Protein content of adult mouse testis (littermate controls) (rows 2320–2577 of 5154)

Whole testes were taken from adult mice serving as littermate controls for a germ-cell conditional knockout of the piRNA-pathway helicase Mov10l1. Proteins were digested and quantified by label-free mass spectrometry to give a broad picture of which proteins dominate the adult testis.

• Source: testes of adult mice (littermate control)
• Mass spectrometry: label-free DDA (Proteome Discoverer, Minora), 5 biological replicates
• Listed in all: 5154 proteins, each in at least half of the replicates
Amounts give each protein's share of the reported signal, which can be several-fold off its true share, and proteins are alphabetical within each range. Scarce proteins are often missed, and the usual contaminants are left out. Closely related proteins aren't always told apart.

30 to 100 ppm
• Aarsd1
• Agfg2
• Alg2
• Ankrd17
• Apoa4
• Apool
• Arpc5
• Atp1a2
• Atxn2
• C5
• Cand2
• Cdk7
• Celf1
• Cetn4
• Clpp
• Clpx
• Cnn1
• Creb5
• Cst8
• Cyfip2
• Dhfr
• Dnm3
• Dynlt2b
• Ehd4
• Faah
• Gclm
• Gnas
• Gstz1
• Gtf2e1
• Hat1
• Hm13
• Hsf5
• Hsph1
• Htt
• Igbp1b
• Ints8
• Kif9
• Lactb
• Lrba
• Lsm8
• Mipep
• Mon2
• Mpst
• Mtmr9
• Mup1
• Nckap1
• Ncstn
• Ndufa4
• Ndufb3
• Ndufb7
• Nherf1
• NM_001037940_1-Dnajb6_cds
• Ntpcr
• Nudcd3
• Nudt3
• Ogt
• Optn
• Oxr1
• Oxsr1
• Pafah1b2
• Pelp1
• Pgls
• Pithd1
• Plekho2
• Polr2e
• Prpf3
• Q8BPC6 – Probable isocitrate dehydrogenase [NAD] gamma 2, mitochondrial
• Qki
• Rab3gap1
• Ralgapa2
• Recql
• Rela
• Retreg2
• Rheb
• Rmdn2
• Scfd2
• Selenof
• Sf3b6
• Slc25a12
• Slc27a3
• Slc33a1
• Strn4
• Stxbp1
• Tmem109
• Tnpo2
• Tra2a
• Twf1
• U2af1l4
• Ube4b
• Ubr2
• Ubr7
• Ufm1
• Vbp1
• Vkorc1l1
• Wdr33
• Wdr82

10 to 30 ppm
• Abhd12
• Abhd16a
• Acad11
• Actl9
• Actr1b
• Actrt3
• Afm
• Akap8l
• Aldh16a1
• Aldh18a1
• Aldh3a1
• Aldoc
• Ankrd28
• Ankrd42
• Ap1s1
• Apoo
• Arl1
• Atp6v1d
• Bnip1
• Brd8
• Brdt
• C9
• Cab39l
• Capns1
• Cavin2
• Ccdc186
• Ccdc91
• Cd2bp2
• Cd36
• Cep131
• Cfdp1
• Chmp1b2
• Clpb
• Cnpy2
• Cops7b
• Cox7a2l
• Crip2
• Crk
• Ctnnbl1
• Cyb5a
• D1Pas1
• Ddrgk1
• Decr2
• Dlgap4
• Dpm1
• Edc3
• Efr3a
• Elac2
• Elp2
• Emc2
• Erap1
• Fam169a
• Fam221a
• Fbln5
• Fen1
• Fetub
• Fxr2
• Gas7
• Golga1
• Gpld1
• Hacd2
• Hectd1
• Hsd3b4
• Idh3g
• Iqgap2
• Isoc1
• Jagn1
• Kiaa0753
• Lgmn
• Lig1
• Lrp1
• Lrrc40
• Map2k4
• Mapkbp1
• Mat2b
• Mex3b
• Mgat4d
• Micos13
• Mindy3
• Mnat1
• Mtnap1
• Mtnd5
• Mycbp2
• Naa30
• Naa50
• Ndrg3
• Ndufs5
• NM_001164819_2-Slc52a3_cds
• Npr1
• Nsdhl
• Nt5dc1
• Ogfr
• Os9
• Pacrg
• Pde12
• Pepd
• Pex16
• Polr1c
• Ppp2r2c
• Ppp2r5c
• Ppwd1
• Psme2
• Ptgis
• Q9D9C7 – Uncharacterized protein C3orf62 homolog
• Rabep1
• Rabepk
• Rala
• Ralgapa1
• Ralgps2
• Ralyl
• Rcc1
• Rif1
• Rnmt
• Rps27l
• Scarb2
• Sec16a
• Sh3bgrl3
• Sik3
• Sin3a
• Sirt1
• Slc16a7
• Slc25a11
• Slc25a21
• Slc25a45
• Slc29a1
• Slc35f2
• Slk
• Smg6
• Snap23
• Snrpc
• Snrpg
• Spam1
• Spmip4
• Srpk3
• Srsf10
• Stk36
• Stoml2
• Stxbp2
• Surf6
• Tdrd5
• Tekt1
• Thnsl2
• Thoc1
• Tial1
• Tiprl
• Tmem190
• Tmem230
• Tollip
• Top2b
• Trim27
• Trmt1
• Ttc27
• Twf2
• Txndc12
• Ubap2
• Ube2h
• Use1
• Vps13c
• Wdr5
• Wipi2
• Xrcc5
• Zc3hav1l